## Triton X-100-insoluble proteins of spinal cord from alpha-synuclein A53T transgenic mice with and without the Ant1 import-clogging mutation (rows 1–158 of 3804)

Spinal cords were taken from end-stage mice carrying a human alpha-synuclein A53T transgene, a Parkinson's disease model, either alone or together with a mutant Ant1 (Slc25a4 A114P/A123D) allele. The mutant Ant1 is thought to clog mitochondrial protein import and cause mild import stress without loss of energy production. Tissue was extracted with 0.5% Triton X-100, and the detergent-insoluble material, where protein aggregates collect, was analysed. Samples from both genotypes are combined here.

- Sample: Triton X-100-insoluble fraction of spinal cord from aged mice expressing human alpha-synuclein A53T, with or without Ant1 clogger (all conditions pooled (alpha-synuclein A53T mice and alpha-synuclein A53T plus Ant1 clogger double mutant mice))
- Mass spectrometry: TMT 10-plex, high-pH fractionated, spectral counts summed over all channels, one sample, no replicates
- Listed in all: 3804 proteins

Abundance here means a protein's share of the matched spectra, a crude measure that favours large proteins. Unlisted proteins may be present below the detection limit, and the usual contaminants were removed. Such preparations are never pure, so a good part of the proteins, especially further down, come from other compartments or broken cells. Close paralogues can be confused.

- Gfap, Glial fibrillary acidic protein [47000 ppm, usual location: cytoplasm]
- Mbp, Myelin basic protein [27000 ppm, usual location: myelin membrane and cytoplasm]
- Nefm, Neurofilament medium polypeptide [24000 ppm, usual location: cytoplasm and cytoskeleton]
- Nefl, Neurofilament light polypeptide [23000 ppm, usual location: cell projection and axon]
- Plp1, Myelin proteolipid protein [23000 ppm, usual location: cell membrane and myelin membrane]
- Tubb2b, Tubulin beta-2B chain [17000 ppm, usual location: cytoplasm and cytoskeleton]
- Actb, Actin, cytoplasmic 1 [15000 ppm, usual location: cytoplasm and cytoskeleton]
- Vim, Vimentin [14000 ppm, usual location: cytoplasm and cytoskeleton]
- Cnp, 2',3'-cyclic-nucleotide 3'-phosphodiesterase [12000 ppm, usual location: membrane and melanosome]
- Nefh, Neurofilament heavy polypeptide [11000 ppm, usual location: cytoplasm and cytoskeleton]
- Sptan1, Spectrin alpha chain, non-erythrocytic 1 [11000 ppm, usual location: cytoplasm and cytoskeleton]
- Tuba4a, Tubulin alpha-4A chain [10000 ppm, usual location: cytoplasm and cytoskeleton]
- Sptbn1, Spectrin beta chain, non-erythrocytic 1 [10000 ppm, usual location: cytoplasm and cytoskeleton]
- Atp1a3, Sodium/potassium-transporting ATPase subunit alpha-3 [9500 ppm, usual location: cell membrane]
- Plec, Plectin [9100 ppm, usual location: cytoplasm and cytoskeleton]
- Cltc, Clathrin heavy chain 1 [5600 ppm, usual location: cytoplasmic vesicle membrane and membrane]
- Ina, Alpha-internexin [5000 ppm]
- Dync1h1, Cytoplasmic dynein 1 heavy chain 1 [4400 ppm, usual location: cytoplasm and cytoskeleton]
- Map1b, Microtubule-associated protein 1B [4000 ppm, usual location: cytoplasm and cytoskeleton]
- Atp5f1a, ATP synthase F(1) complex subunit alpha, mitochondrial [3900 ppm, usual location: mitochondrion and cell membrane]
- Tubb4b, Tubulin beta-4B chain [3900 ppm, usual location: cytoplasm and cytoskeleton]
- Hspa8, Heat shock cognate 71 kDa protein [3800 ppm, usual location: cytoplasm and melanosome]
- Mog, Myelin-oligodendrocyte glycoprotein [3400 ppm, usual location: membrane]
- Gapdh, Glyceraldehyde-3-phosphate dehydrogenase [3300 ppm, usual location: cytoplasm and cytosol]
- Cldn11, Claudin-11 [3200 ppm, usual location: cell junction and tight junction]
- H2bc4, Histone H2B type 1-C/E/G [3200 ppm, usual location: nucleus and chromosome]
- Myh9, Myosin-9 [3100 ppm, usual location: cytoplasm and cytoskeleton]
- Atp5f1b, ATP synthase F(1) complex catalytic subunit beta, mitochondrial [3000 ppm, usual location: mitochondrion]
- H4c1, Histone H4 [2800 ppm, usual location: nucleus and chromosome]
- Mpz, Myelin protein P0 [2600 ppm, usual location: cell membrane]
- Map1a, Microtubule-associated protein 1A [2400 ppm, usual location: cytoplasm and cytoskeleton]
- Myh10, Myosin-10 [2400 ppm, usual location: cell projection and lamellipodium]
- Ncam1, Neural cell adhesion molecule 1 [2300 ppm, usual location: cell membrane]
- Dst, Dystonin [2200 ppm, usual location: cytoplasm and cytoskeleton]
- Immt, MICOS complex subunit Mic60 [2200 ppm, usual location: mitochondrion]
- Slc25a5, ADP/ATP translocase 2 [2100 ppm, usual location: mitochondrion and membrane]
- Epb41l3, Band 4.1-like protein 3 [2100 ppm, usual location: cytoplasm and cytoskeleton]
- Ank2, Ankyrin-2 [2100 ppm, usual location: cytoplasm and cytoskeleton]
- Dpysl2, Dihydropyrimidinase-related protein 2 [2000 ppm, usual location: cytoplasm and cytosol]
- Hsp90aa1, Heat shock protein HSP 90-alpha [2000 ppm, usual location: nucleus and cytoplasm]
- Prph, Peripherin [2000 ppm, usual location: cytoplasm and cytoskeleton]
- Tuba1b, Tubulin alpha-1B chain [1900 ppm, usual location: cytoplasm and cytoskeleton]
- Ckb, Creatine kinase B-type [1900 ppm, usual location: cytoplasm and cytosol]
- Myo5a, Unconventional myosin-Va [1900 ppm]
- Pkm, Pyruvate kinase PKM [1900 ppm, usual location: cytoplasm and nucleus]
- Gnb1, Guanine nucleotide-binding protein G(I)/G(S)/G(T) subunit beta-1 [1900 ppm]
- Myo1d, Unconventional myosin-Id [1900 ppm, usual location: cytoplasm and perikaryon]
- Myh14, Myosin-14 [1900 ppm]
- Cntn1, Contactin-1 [1800 ppm, usual location: cell membrane]
- Nsf, Vesicle-fusing ATPase [1800 ppm, usual location: cytoplasm]
- Atp1a2, Sodium/potassium-transporting ATPase subunit alpha-2 [1800 ppm, usual location: membrane and cell membrane]
- Ndufs1, NADH-ubiquinone oxidoreductase 75 kDa subunit, mitochondrial [1700 ppm, usual location: mitochondrion]
- Acta1, Actin, alpha skeletal muscle [1700 ppm, usual location: cytoplasm and cytoskeleton]
- Hnrnpa2b1, Heterogeneous nuclear ribonucleoproteins A2/B1 [1700 ppm, usual location: nucleus and nucleoplasm]
- Tubb3, Tubulin beta-3 chain [1700 ppm, usual location: cytoplasm and cytoskeleton]
- Stxbp1, Syntaxin-binding protein 1 [1700 ppm, usual location: cytoplasm and cytosol]
- Sptbn2, Spectrin beta chain [1700 ppm]
- Dnm1, Dynamin-1 [1600 ppm, usual location: cell membrane and membrane]
- Ywhae, 14-3-3 protein epsilon [1600 ppm, usual location: nucleus and cytoplasm]
- Hbb-bs, Beta-globin [1600 ppm]
- Gnao1, Guanine nucleotide-binding protein G(o) subunit alpha [1600 ppm, usual location: cell membrane and membrane]
- Mtco2, Cytochrome c oxidase subunit 2 [1600 ppm, usual location: mitochondrion]
- Atp6v1a, V-type proton ATPase catalytic subunit A [1600 ppm, usual location: cytoplasm and cytosol]
- Vcp, Transitional endoplasmic reticulum ATPase [1600 ppm, usual location: cytoplasm and cytosol]
- H3-3a, Histone H3.3 [1600 ppm, usual location: nucleus and chromosome]
- Prx, Periaxin [1500 ppm, usual location: cell membrane and cell junction]
- Atp1b1, Sodium/potassium-transporting ATPase subunit beta-1 [1500 ppm, usual location: cell membrane and apical cell membrane]
- Vdac1, Non-selective voltage-gated ion channel VDAC1 [1500 ppm, usual location: mitochondrion and cell membrane]
- Sirt2, NAD-dependent protein deacetylase sirtuin-2 [1500 ppm, usual location: nucleus and cytoplasm]
- Epb41l2, Band 4.1-like protein 2 [1500 ppm, usual location: cytoplasm and cytoskeleton]
- Lmna, Prelamin-A/C [1400 ppm, usual location: nucleus and nucleoplasm]
- Atp1a1, Sodium/potassium-transporting ATPase subunit alpha-1 [1400 ppm, usual location: cell membrane and basolateral cell membrane]
- Snca, Alpha-synuclein [1400 ppm, usual location: cytoplasm and membrane]
- Tubb4a, Tubulin beta-4A chain [1400 ppm, usual location: cytoplasm and cytoskeleton]
- Aldoa, Fructose-bisphosphate aldolase A [1400 ppm, usual location: cytoplasm and myofibril]
- Macf1, Microtubule-actin cross-linking factor 1, isoforms 1/2/3/4 [1400 ppm, usual location: cytoplasm and cytoskeleton]
- Camk2b, Calcium/calmodulin-dependent protein kinase type II subunit beta [1400 ppm, usual location: cytoplasm and cytoskeleton]
- Vsnl1, Visinin-like protein 1 [1400 ppm]
- H2ac4, Histone H2A type 1-B [1400 ppm, usual location: nucleus and chromosome]
- Actn4, Alpha-actinin-4 [1400 ppm, usual location: nucleus and cytoplasm]
- Slc25a3, Solute carrier family 25 member 3 [1300 ppm, usual location: mitochondrion]
- Atp6v0a1, V-type proton ATPase 116 kDa subunit a 1 [1300 ppm, usual location: cytoplasmic vesicle and clathrin-coated vesicle membrane]
- Slc12a2, Solute carrier family 12 member 2 [1300 ppm, usual location: basolateral cell membrane]
- Alb, Albumin [1300 ppm, usual location: secreted]
- Snap25, Synaptosomal-associated protein 25 [1300 ppm, usual location: cytoplasm and perinuclear region]
- Mobp, Myelin-associated oligodendrocyte basic protein [1300 ppm, usual location: cytoplasm and perinuclear region]
- Hba-a1, Alpha globin 1 [1300 ppm]
- Msn, Moesin [1200 ppm, usual location: cell membrane and cytoplasm]
- Lamb2, Laminin subunit beta-2 [1200 ppm, usual location: secreted and extracellular space]
- Atp6v1b2, V-type proton ATPase subunit B, brain isoform [1200 ppm, usual location: apical cell membrane and melanosome]
- Eno1, Alpha-enolase [1200 ppm, usual location: cytoplasm and cell membrane]
- Bsn, Protein bassoon [1200 ppm, usual location: cytoplasm and presynaptic active zone]
- Uqcrc1, Cytochrome b-c1 complex subunit 1, mitochondrial [1200 ppm, usual location: mitochondrion]
- Tpm3, Tropomyosin alpha-3 chain [1200 ppm, usual location: cytoplasm and cytoskeleton]
- Aldoc, Fructose-bisphosphate aldolase C [1200 ppm]
- Syne1, Nesprin-1 [1200 ppm, usual location: nucleus and cytoplasm]
- Hspg2, Basement membrane-specific heparan sulfate proteoglycan core protein [1200 ppm, usual location: secreted and extracellular space]
- Hspa12a, Heat shock 70 kDa protein 12A [1200 ppm, usual location: cytoplasm and nucleus]
- Map2, Microtubule-associated protein 2 [1200 ppm, usual location: cytoplasm and cytoskeleton]
- Myo6, Unconventional myosin-VI [1200 ppm, usual location: Golgi and nucleus]
- Lamc1, Laminin subunit gamma-1 [1200 ppm, usual location: secreted and extracellular space]
- Tnr, Tenascin-R [1100 ppm, usual location: secreted and extracellular space]
- Hspa4l, Heat shock 70 kDa protein 4L [1100 ppm, usual location: cytoplasm and nucleus]
- Atp2a2, Sarcoplasmic/endoplasmic reticulum calcium ATPase 2 [1100 ppm, usual location: endoplasmic reticulum and sarcoplasmic reticulum membrane]
- Atp6v1e1, V-type proton ATPase subunit E 1 [1100 ppm, usual location: apical cell membrane and cytoplasmic vesicle]
- Ogdh, 2-oxoglutarate dehydrogenase complex component E1 [1100 ppm, usual location: mitochondrion and nucleus]
- Cox5b, Cytochrome c oxidase subunit 5B, mitochondrial [1100 ppm, usual location: mitochondrion]
- Fmnl2, Formin-like protein 2 [1100 ppm]
- Atp5f1c, ATP synthase F(1) complex subunit gamma, mitochondrial [1100 ppm, usual location: mitochondrion]
- Ap2b1, AP-2 complex subunit beta [1100 ppm, usual location: cell membrane and membrane]
- Ap2a1, AP-2 complex subunit alpha-1 [1100 ppm, usual location: cell membrane and membrane]
- Lama2, Laminin subunit alpha-2 [1100 ppm, usual location: secreted and extracellular space]
- Hk1, Hexokinase-1 [1100 ppm, usual location: mitochondrion and cytoplasm]
- Glul, Glutamine synthetase [1100 ppm, usual location: cytoplasm and cytosol]
- Cntnap1, Contactin-associated protein 1 [1000 ppm, usual location: membrane and cell junction]
- Aco2, Aconitate hydratase, mitochondrial [1000 ppm, usual location: mitochondrion]
- Pygb, Glycogen phosphorylase, brain form [1000 ppm]
- Pfkm, ATP-dependent 6-phosphofructokinase, muscle type [1000 ppm, usual location: cytoplasm and cell projection]
- Fasn, Fatty acid synthase [1000 ppm, usual location: cytoplasm and melanosome]
- Map6, Microtubule-associated protein 6 [1000 ppm, usual location: cytoplasm and cytoskeleton]
- Pgk1, Phosphoglycerate kinase 1 [1000 ppm, usual location: cytoplasm and cytosol]
- Basp1, Brain acid soluble protein 1 [990 ppm, usual location: cell membrane and cell projection]
- Ywhag, 14-3-3 protein gamma [980 ppm, usual location: cytoplasm and cytosol]
- Hnrnpk, Heterogeneous nuclear ribonucleoprotein K [980 ppm, usual location: cytoplasm and nucleus]
- Septin7, Septin-7 [970 ppm, usual location: cytoplasm and chromosome]
- H1-4, Histone H1.4 [970 ppm, usual location: nucleus and chromosome]
- Hnrnpa3, Heterogeneous nuclear ribonucleoprotein A3 [970 ppm, usual location: nucleus]
- Ppia, Peptidyl-prolyl cis-trans isomerase A [950 ppm, usual location: cytoplasm and secreted]
- Uqcrc2, Cytochrome b-c1 complex subunit 2, mitochondrial [940 ppm, usual location: mitochondrion]
- Lmnb1, Lamin-B1 [930 ppm, usual location: nucleus]
- Gdi1, Rab GDP dissociation inhibitor alpha [930 ppm, usual location: cytoplasm and Golgi]
- Pdhb, Pyruvate dehydrogenase E1 component subunit beta, mitochondrial [930 ppm, usual location: mitochondrion]
- Gnas, Guanine nucleotide-binding protein G(s) subunit alpha isoforms short [930 ppm, usual location: cell membrane]
- Hspa4, Heat shock 70 kDa protein 4 [930 ppm, usual location: cytoplasm]
- Hnrnpl, Heterogeneous nuclear ribonucleoprotein L [920 ppm, usual location: nucleus and nucleoplasm]
- Slc25a12, Electrogenic aspartate/glutamate antiporter SLC25A12, mitochondrial [920 ppm, usual location: mitochondrion]
- Ncl, Nucleolin [920 ppm, usual location: nucleus and nucleolus]
- Calm1, Calmodulin-1 [910 ppm, usual location: cytoplasm and cytoskeleton]
- Ctnnb1, Catenin beta-1 [910 ppm, usual location: cytoplasm and nucleus]
- Nes, Nestin [900 ppm]
- Cox6b1, Cytochrome c oxidase subunit 6B1 [890 ppm, usual location: mitochondrion]
- Vcl, Vinculin [890 ppm, usual location: cell membrane and cell junction]
- Matr3, Matrin-3 [880 ppm, usual location: nucleus]
- Pdha1, Pyruvate dehydrogenase E1 component subunit alpha, somatic form, mitochondrial [880 ppm, usual location: mitochondrion]
- Sptb, Spectrin beta chain, erythrocytic [880 ppm, usual location: cytoplasm and cytoskeleton]
- Atp2b2, Plasma membrane calcium-transporting ATPase 2 [880 ppm, usual location: cell membrane and apical cell membrane]
- Usp9x, Ubiquitin carboxyl-terminal hydrolase 9X [880 ppm, usual location: cytoplasm and cytosol]
- Anxa6, Annexin A6 [870 ppm, usual location: cytoplasm and melanosome]
- Rps27a, Ubiquitin-ribosomal protein eS31 fusion protein [870 ppm, usual location: cytoplasm and nucleus]
- Septin4, Septin-4 [860 ppm, usual location: cytoplasm and cell projection]
- Kcnab2, Voltage-gated potassium channel subunit beta-2 [860 ppm, usual location: cytoplasm and membrane]
- Bcas1, Breast carcinoma-amplified sequence 1 homolog [860 ppm, usual location: cytoplasm]
- Slc1a2, Excitatory amino acid transporter 2 [850 ppm, usual location: cell membrane]
- Add1, Alpha-adducin [850 ppm, usual location: cytoplasm and cytoskeleton]
- Eno2, Gamma-enolase [850 ppm, usual location: cytoplasm and cell membrane]
- Vdac2, Non-selective voltage-gated ion channel VDAC2 [850 ppm, usual location: mitochondrion and membrane]
- Hspa9, Stress-70 protein, mitochondrial [850 ppm, usual location: mitochondrion and nucleus]
- Cs, Citrate synthase, mitochondrial [850 ppm, usual location: mitochondrion]

Intermediate filaments and central myelin proteins lead the list: glial fibrillary acidic protein is highest, followed by myelin basic protein, the three neurofilament subunits and proteolipid protein, with vimentin, CNPase, alpha-internexin, MOG, claudin-11 and peripherin further down, and spectrins, tubulins and plectin interspersed. This is typical of a detergent-resistant cytoskeletal and myelin fraction rather than whole tissue. Myelin protein P0, a peripheral myelin component, suggests that nerve roots were included in the dissection. Values are each protein's share of all spectra, not absolute amounts.